Gallus gallus ras-related protein Rab-1A (NP_001257591.1)

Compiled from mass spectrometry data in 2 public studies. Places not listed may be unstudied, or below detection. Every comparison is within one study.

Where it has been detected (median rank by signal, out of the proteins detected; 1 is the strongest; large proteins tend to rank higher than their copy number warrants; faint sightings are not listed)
DF-1 cells (Gallus gallus with Infectious bursal disease virus) — rank 510 of 2900 (1 study)
DF-1 cells — rank 560 of 2800 (1 study)
upper beak epithelium — rank 440 of 1500 (1 study)
egg tooth — rank 450 of 1400 (1 study)